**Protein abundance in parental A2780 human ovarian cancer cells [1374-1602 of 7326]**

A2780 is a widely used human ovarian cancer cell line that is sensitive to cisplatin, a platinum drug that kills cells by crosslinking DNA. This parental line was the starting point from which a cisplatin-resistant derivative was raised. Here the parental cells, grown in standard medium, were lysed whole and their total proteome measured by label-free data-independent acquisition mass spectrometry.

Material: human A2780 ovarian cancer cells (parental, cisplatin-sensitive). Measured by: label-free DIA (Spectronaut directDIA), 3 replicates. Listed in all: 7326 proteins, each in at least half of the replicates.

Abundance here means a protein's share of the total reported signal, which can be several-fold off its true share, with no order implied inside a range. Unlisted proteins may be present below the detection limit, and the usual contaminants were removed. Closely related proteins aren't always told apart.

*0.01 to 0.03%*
{"Gene": "AAAS", "Description": "Aladin"}
{"Gene": "AAMP", "Description": "Angio-associated migratory cell protein"}
{"Gene": "AARSD1", "Description": "Alanyl-tRNA editing protein Aarsd1"}
{"Gene": "ABCF2", "Description": "ATP-binding cassette sub-family F member 2"}
{"Gene": "ABHD11", "Description": "sn-1-specific diacylglycerol lipase ABHD11"}
{"Gene": "ABHD14B", "Description": "Putative protein-lysine deacylase ABHD14B"}
{"Gene": "ACAA2", "Description": "3-ketoacyl-CoA thiolase, mitochondrial"}
{"Gene": "ACOT1", "Description": "Acyl-coenzyme A thioesterase 1"}
{"Gene": "ADISSP", "Description": "Adipose-secreted signaling protein"}
{"Gene": "ADK", "Description": "Adenosine kinase"}
{"Gene": "AIP", "Description": "AH receptor-interacting protein"}
{"Gene": "AK6", "Description": "Adenylate kinase isoenzyme 6"}
{"Gene": "AKT1S1", "Description": "Proline-rich AKT1 substrate 1"}
{"Gene": "AMPD2", "Description": "AMP deaminase 2"}
{"Gene": "AP1M1", "Description": "AP-1 complex subunit mu-1"}
{"Gene": "AP2A2", "Description": "AP-2 complex subunit alpha-2"}
{"Gene": "AP3S1", "Description": "AP-3 complex subunit sigma-1"}
{"Gene": "AQR", "Description": "RNA helicase aquarius"}
{"Gene": "ARF6", "Description": "ADP-ribosylation factor 6"}
{"Gene": "ARID3B", "Description": "AT-rich interactive domain-containing protein 3B"}
{"Gene": "ARPC5L", "Description": "Actin-related protein 2/3 complex subunit 5-like protein"}
{"Gene": "ARPP19", "Description": "cAMP-regulated phosphoprotein 19"}
{"Gene": "BCKDHA", "Description": "2-oxoisovalerate dehydrogenase subunit alpha, mitochondrial"}
{"Gene": "BCLAF1", "Description": "Bcl-2-associated transcription factor 1"}
{"Gene": "BLVRA", "Description": "Biliverdin reductase A"}
{"Gene": "BRIX1", "Description": "Ribosome biogenesis protein BRX1 homolog"}
{"Gene": "C11orf98", "Description": "Uncharacterized protein C11orf98"}
{"Gene": "C1orf198", "Description": "Uncharacterized protein C1orf198"}
{"Gene": "CAP2", "Description": "Adenylyl cyclase-associated protein 2"}
{"Gene": "CDK9", "Description": "Cyclin-dependent kinase 9"}
{"Gene": "CHD1L", "Description": "Chromodomain-helicase-DNA-binding protein 1-like"}
{"Gene": "CHERP", "Description": "Calcium homeostasis endoplasmic reticulum protein"}
{"Gene": "CHMP1A", "Description": "Charged multivesicular body protein 1a"}
{"Gene": "CHMP5", "Description": "Charged multivesicular body protein 5"}
{"Gene": "CIAO1", "Description": "Probable cytosolic iron-sulfur protein assembly protein CIAO1"}
{"Gene": "CLPX", "Description": "ATP-dependent clpX-like chaperone, mitochondrial"}
{"Gene": "COPE", "Description": "Coatomer subunit epsilon"}
{"Gene": "COPS6", "Description": "COP9 signalosome complex subunit 6"}
{"Gene": "CPNE3", "Description": "Copine-3"}
{"Gene": "CPSF1", "Description": "Cleavage and polyadenylation specificity factor subunit 1"}
{"Gene": "CPSF2", "Description": "Cleavage and polyadenylation specificity factor subunit 2"}
{"Gene": "CRTAP", "Description": "Cartilage-associated protein"}
{"Gene": "CSK", "Description": "Tyrosine-protein kinase CSK"}
{"Gene": "CSTF3", "Description": "Cleavage stimulation factor subunit 3"}
{"Gene": "CTBP1", "Description": "C-terminal-binding protein 1"}
{"Gene": "CTNNBL1", "Description": "Beta-catenin-like protein 1"}
{"Gene": "CZIB", "Description": "CXXC motif containing zinc binding protein"}
{"Gene": "DAP3", "Description": "Small ribosomal subunit protein mS29"}
{"Gene": "DCAF7", "Description": "DDB1- and CUL4-associated factor 7"}
{"Gene": "DCTD", "Description": "Deoxycytidylate deaminase"}
{"Gene": "DDX47", "Description": "Probable ATP-dependent RNA helicase DDX47"}
{"Gene": "DHX29", "Description": "ATP-dependent RNA helicase DHX29"}
{"Gene": "DLG1", "Description": "Disks large homolog 1"}
{"Gene": "DNAAF5", "Description": "Dynein axonemal assembly factor 5"}
{"Gene": "DNASE2", "Description": "Deoxyribonuclease-2-alpha"}
{"Gene": "DNPEP", "Description": "Aspartyl aminopeptidase"}
{"Gene": "ECI2", "Description": "Enoyl-CoA delta isomerase 2"}
{"Gene": "EIF2B3", "Description": "Translation initiation factor eIF2B subunit gamma"}
{"Gene": "EIF4G3", "Description": "Eukaryotic translation initiation factor 4 gamma 3"}
{"Gene": "EML2", "Description": "Echinoderm microtubule-associated protein-like 2"}
{"Gene": "ENY2", "Description": "Transcription and mRNA export factor ENY2"}
{"Gene": "EXOSC4", "Description": "Exosome complex component RRP41"}
{"Gene": "FAF1", "Description": "FAS-associated factor 1"}
{"Gene": "FAM98B", "Description": "Protein FAM98B"}
{"Gene": "FHL3", "Description": "Four and a half LIM domains protein 3"}
{"Gene": "FILIP1L", "Description": "Filamin A-interacting protein 1-like"}
{"Gene": "FLAD1", "Description": "FAD synthase"}
{"Gene": "GAR1", "Description": "H/ACA ribonucleoprotein complex subunit 1"}
{"Gene": "GBA1", "Description": "Lysosomal acid glucosylceramidase"}
{"Gene": "GCSH", "Description": "Glycine cleavage system H protein, mitochondrial"}
{"Gene": "GINS3", "Description": "DNA replication complex GINS protein PSF3"}
{"Gene": "GMPPB", "Description": "Mannose-1-phosphate guanylyltransferase catalytic subunit beta"}
{"Gene": "GNB2", "Description": "Guanine nucleotide-binding protein G(I)/G(S)/G(T) subunit beta-2"}
{"Gene": "GPD2", "Description": "Glycerol-3-phosphate dehydrogenase, mitochondrial"}
{"Gene": "GPX4", "Description": "Phospholipid hydroperoxide glutathione peroxidase GPX4"}
{"Gene": "GTF2A2", "Description": "Transcription initiation factor IIA subunit 2"}
{"Gene": "H1-0", "Description": "Histone H1.0"}
{"Gene": "HADH", "Description": "Hydroxyacyl-coenzyme A dehydrogenase, mitochondrial"}
{"Gene": "HAGH", "Description": "Hydroxyacylglutathione hydrolase, mitochondrial"}
{"Gene": "HGS", "Description": "Hepatocyte growth factor-regulated tyrosine kinase substrate"}
{"Gene": "HINT2", "Description": "Adenosine 5'-monophosphoramidase HINT2"}
{"Gene": "HMGB3", "Description": "High mobility group protein B3"}
{"Gene": "HSPBP1", "Description": "Hsp70-binding protein 1"}
{"Gene": "HUWE1", "Description": "E3 ubiquitin-protein ligase HUWE1"}
{"Gene": "IPO11", "Description": "Importin-11"}
{"Gene": "ISOC1", "Description": "Isochorismatase domain-containing protein 1"}
{"Gene": "IWS1", "Description": "Protein IWS1 homolog"}
{"Gene": "KIF2A", "Description": "Kinesin-like protein KIF2A"}
{"Gene": "KYAT3", "Description": "Kynurenine--oxoglutarate transaminase 3"}
{"Gene": "LARP4", "Description": "La-related protein 4"}
{"Gene": "LARS2", "Description": "Leucine--tRNA ligase, mitochondrial"}
{"Gene": "LAS1L", "Description": "Ribosomal biogenesis protein LAS1L"}
{"Gene": "LDB1", "Description": "LIM domain-binding protein 1"}
{"Gene": "LRWD1", "Description": "Leucine-rich repeat and WD repeat-containing protein 1"}
{"Gene": "LSM12", "Description": "Protein LSM12"}
{"Gene": "MAGED2", "Description": "Melanoma-associated antigen D2"}
{"Gene": "MAP2K2", "Description": "Dual specificity mitogen-activated protein kinase kinase 2"}
{"Gene": "MCMBP", "Description": "Mini-chromosome maintenance complex-binding protein"}
{"Gene": "MPST", "Description": "3-mercaptopyruvate sulfurtransferase"}
{"Gene": "MRPL20", "Description": "Large ribosomal subunit protein bL20m"}
{"Gene": "MRPL23", "Description": "Large ribosomal subunit protein uL23m"}
{"Gene": "MRPL37", "Description": "Large ribosomal subunit protein mL37"}
{"Gene": "MRPL41", "Description": "Large ribosomal subunit protein mL41"}
{"Gene": "MRPL45", "Description": "Large ribosomal subunit protein mL45"}
{"Gene": "MTFR1L", "Description": "Mitochondrial fission regulator 1-like"}
{"Gene": "MYH14", "Description": "Myosin-14"}
{"Gene": "MYO1C", "Description": "Unconventional myosin-Ic"}
{"Gene": "NAA10", "Description": "N-alpha-acetyltransferase 10"}
{"Gene": "NCKAP1", "Description": "Nck-associated protein 1"}
{"Gene": "NCOA3", "Description": "Nuclear receptor coactivator 3"}
{"Gene": "NDUFA9", "Description": "NADH dehydrogenase [ubiquinone] 1 alpha subcomplex subunit 9, mitochondrial"}
{"Gene": "NDUFAB1", "Description": "Acyl carrier protein, mitochondrial"}
{"Gene": "NENF", "Description": "Neudesin"}
{"Gene": "NFU1", "Description": "NFU1 iron-sulfur cluster scaffold homolog, mitochondrial"}
{"Gene": "NOC2L", "Description": "Nucleolar complex protein 2 homolog"}
{"Gene": "NPLOC4", "Description": "Nuclear protein localization protein 4 homolog"}
{"Gene": "NUBP1", "Description": "Cytosolic Fe-S cluster assembly factor NUBP1"}
{"Gene": "NUBP2", "Description": "Cytosolic Fe-S cluster assembly factor NUBP2"}
{"Gene": "NUDCD2", "Description": "NudC domain-containing protein 2"}
{"Gene": "NUDT2", "Description": "Bis(5'-nucleosyl)-tetraphosphatase [asymmetrical]"}
{"Gene": "NUP35", "Description": "Nucleoporin NUP35"}
{"Gene": "NUP54", "Description": "Nucleoporin p54"}
{"Gene": "NUP98", "Description": "Nuclear pore complex protein Nup98-Nup96"}
{"Gene": "OXCT1", "Description": "Succinyl-CoA:3-ketoacid coenzyme A transferase 1, mitochondrial"}
{"Gene": "PAK1", "Description": "Serine/threonine-protein kinase PAK 1"}
{"Gene": "PAPOLA", "Description": "Poly(A) polymerase alpha"}
{"Gene": "PBK", "Description": "Lymphokine-activated killer T-cell-originated protein kinase"}
{"Gene": "PDCD4", "Description": "Programmed cell death protein 4"}
{"Gene": "PELP1", "Description": "Proline-, glutamic acid- and leucine-rich protein 1"}
{"Gene": "PEPD", "Description": "Xaa-Pro dipeptidase"}
{"Gene": "PES1", "Description": "Pescadillo homolog"}
{"Gene": "PGM3", "Description": "Phosphoacetylglucosamine mutase"}
{"Gene": "PITPNB", "Description": "Phosphatidylinositol transfer protein beta isoform"}
{"Gene": "POGLUT3", "Description": "Protein O-glucosyltransferase 3"}
{"Gene": "POLDIP2", "Description": "Polymerase delta-interacting protein 2"}
{"Gene": "POLR2A", "Description": "DNA-directed RNA polymerase II subunit RPB1"}
{"Gene": "POLR2B", "Description": "DNA-directed RNA polymerase II subunit RPB2"}
{"Gene": "POLR2D", "Description": "DNA-directed RNA polymerase II subunit RPB4"}
{"Gene": "POLR2H", "Description": "DNA-directed RNA polymerases I, II, and III subunit RPABC3"}
{"Gene": "POMP", "Description": "Proteasome maturation protein"}
{"Gene": "PPP1R12A", "Description": "Protein phosphatase 1 regulatory subunit 12A"}
{"Gene": "PPP1R14B", "Description": "Protein phosphatase 1 regulatory subunit 14B"}
{"Gene": "PPP2R1B", "Description": "Serine/threonine-protein phosphatase 2A 65 kDa regulatory subunit A beta isoform"}
{"Gene": "PPP2R2A", "Description": "Serine/threonine-protein phosphatase 2A 55 kDa regulatory subunit B alpha isoform"}
{"Gene": "PPP6R3", "Description": "Serine/threonine-protein phosphatase 6 regulatory subunit 3"}
{"Gene": "PPT1", "Description": "Palmitoyl-protein thioesterase 1"}
{"Gene": "PPWD1", "Description": "Peptidylprolyl isomerase domain and WD repeat-containing protein 1"}
{"Gene": "PRKACA", "Description": "cAMP-dependent protein kinase catalytic subunit alpha"}
{"Gene": "PRKAR1A", "Description": "cAMP-dependent protein kinase type I-alpha regulatory subunit"}
{"Gene": "PRPF4", "Description": "U4/U6 small nuclear ribonucleoprotein Prp4"}
{"Gene": "PRPF6", "Description": "Pre-mRNA-processing factor 6"}
{"Gene": "PRPSAP1", "Description": "Phosphoribosyl pyrophosphate synthase-associated protein 1"}
{"Gene": "PRTFDC1", "Description": "Phosphoribosyltransferase domain-containing protein 1"}
{"Gene": "PTCD3", "Description": "Small ribosomal subunit protein mS39"}
{"Gene": "PTPN11", "Description": "Tyrosine-protein phosphatase non-receptor type 11"}
{"Gene": "PTPN23", "Description": "Tyrosine-protein phosphatase non-receptor type 23"}
{"Gene": "PUM1", "Description": "Pumilio homolog 1"}
{"Gene": "PUS7", "Description": "Pseudouridylate synthase 7 homolog"}
{"Gene": "RAB11B", "Description": "Ras-related protein Rab-11B"}
{"Gene": "RAB5C", "Description": "Ras-related protein Rab-5C"}
{"Gene": "RABGGTA", "Description": "Geranylgeranyl transferase type-2 subunit alpha"}
{"Gene": "RABL6", "Description": "Rab-like protein 6"}
{"Gene": "RAD21", "Description": "Double-strand-break repair protein rad21 homolog"}
{"Gene": "RCN2", "Description": "Reticulocalbin-2"}
{"Gene": "RRS1", "Description": "Ribosome biogenesis regulatory protein homolog"}
{"Gene": "RSBN1L", "Description": "Lysine-specific demethylase RSBN1L"}
{"Gene": "RSRC2", "Description": "Arginine/serine-rich coiled-coil protein 2"}
{"Gene": "SAAL1", "Description": "Protein SAAL1"}
{"Gene": "SART1", "Description": "U4/U6.U5 tri-snRNP-associated protein 1"}
{"Gene": "SBDS", "Description": "Ribosome maturation protein SBDS"}
{"Gene": "SCP2", "Description": "Sterol carrier protein 2"}
{"Gene": "SCRIB", "Description": "Protein scribble homolog"}
{"Gene": "SEC24C", "Description": "Protein transport protein Sec24C"}
{"Gene": "SF3A2", "Description": "Splicing factor 3A subunit 2"}
{"Gene": "SF3B4", "Description": "Splicing factor 3B subunit 4"}
{"Gene": "SF3B5", "Description": "Splicing factor 3B subunit 5"}
{"Gene": "SHC1", "Description": "SHC-transforming protein 1"}
{"Gene": "SMC2", "Description": "Structural maintenance of chromosomes protein 2"}
{"Gene": "SMCHD1", "Description": "Structural maintenance of chromosomes flexible hinge domain-containing protein 1"}
{"Gene": "SMS", "Description": "Spermine synthase"}
{"Gene": "SNRPB2", "Description": "U2 small nuclear ribonucleoprotein B''"}
{"Gene": "SNX6", "Description": "Sorting nexin-6"}
{"Gene": "SPAG7", "Description": "Sperm-associated antigen 7"}
{"Gene": "SPCS3", "Description": "Signal peptidase complex subunit 3"}
{"Gene": "SPTAN1", "Description": "Spectrin alpha chain, non-erythrocytic 1"}
{"Gene": "SSU72", "Description": "RNA polymerase II subunit A C-terminal domain phosphatase SSU72"}
{"Gene": "SUPV3L1", "Description": "ATP-dependent RNA helicase SUPV3L1, mitochondrial"}
{"Gene": "TARS2", "Description": "Threonine--tRNA ligase, mitochondrial"}
{"Gene": "TAX1BP3", "Description": "Tax1-binding protein 3"}
{"Gene": "THOC1", "Description": "THO complex subunit 1"}
{"Gene": "THOC2", "Description": "THO complex subunit 2"}
{"Gene": "THOP1", "Description": "Thimet oligopeptidase"}
{"Gene": "TIMM8B", "Description": "Mitochondrial import inner membrane translocase subunit Tim8 B"}
{"Gene": "TMA7", "Description": "Translation machinery-associated protein 7"}
{"Gene": "TMSB10", "Description": "Thymosin beta-10"}
{"Gene": "TNPO3", "Description": "Transportin-3"}
{"Gene": "TOR1AIP1", "Description": "Torsin-1A-interacting protein 1"}
{"Gene": "TRIM25", "Description": "E3 ubiquitin/ISG15 ligase TRIM25"}
{"Gene": "TRMT1", "Description": "tRNA (guanine(26)-N(2))-dimethyltransferase"}
{"Gene": "TSFM", "Description": "Elongation factor Ts, mitochondrial"}
{"Gene": "TTC1", "Description": "Tetratricopeptide repeat protein 1"}
{"Gene": "TTLL12", "Description": "Tubulin--tyrosine ligase-like protein 12"}
{"Gene": "TWF1", "Description": "Twinfilin-1"}
{"Gene": "TWF2", "Description": "Twinfilin-2"}
{"Gene": "TXLNG", "Description": "Gamma-taxilin"}
{"Gene": "TXNRD1", "Description": "Thioredoxin reductase 1, cytoplasmic"}
{"Gene": "UBA6", "Description": "Ubiquitin-like modifier-activating enzyme 6"}
{"Gene": "UBE2D3", "Description": "Ubiquitin-conjugating enzyme E2 D3"}
{"Gene": "UBE2G1", "Description": "Ubiquitin-conjugating enzyme E2 G1"}
{"Gene": "UBQLN2", "Description": "Ubiquilin-2"}
{"Gene": "UBTF", "Description": "Nucleolar transcription factor 1"}
{"Gene": "UGP2", "Description": "UTP--glucose-1-phosphate uridylyltransferase"}
{"Gene": "UMPS", "Description": "Uridine 5'-monophosphate synthase"}
{"Gene": "UQCR10", "Description": "Cytochrome b-c1 complex subunit 9"}
{"Gene": "UQCRB", "Description": "Cytochrome b-c1 complex subunit 7"}
{"Gene": "USP19", "Description": "Ubiquitin carboxyl-terminal hydrolase 19"}
{"Gene": "UTP18", "Description": "U3 small nucleolar RNA-associated protein 18 homolog"}
{"Gene": "VPS26B", "Description": "Vacuolar protein sorting-associated protein 26B"}
{"Gene": "WBP11", "Description": "WW domain-binding protein 11"}
{"Gene": "WDHD1", "Description": "WD repeat and HMG-box DNA-binding protein 1"}
{"Gene": "WDR36", "Description": "WD repeat-containing protein 36"}
{"Gene": "WDR43", "Description": "WD repeat-containing protein 43"}
{"Gene": "WRNIP1", "Description": "ATPase WRNIP1"}
{"Gene": "XPO5", "Description": "Exportin-5"}
{"Gene": "YES1", "Description": "Tyrosine-protein kinase Yes"}
{"Gene": "ZC3H15", "Description": "Zinc finger CCCH domain-containing protein 15"}
{"Gene": "ZNRD2", "Description": "Protein ZNRD2"}
{"Gene": "ZPR1", "Description": "Zinc finger protein ZPR1"}
{"Gene": "ZW10", "Description": "Centromere/kinetochore protein zw10 homolog"}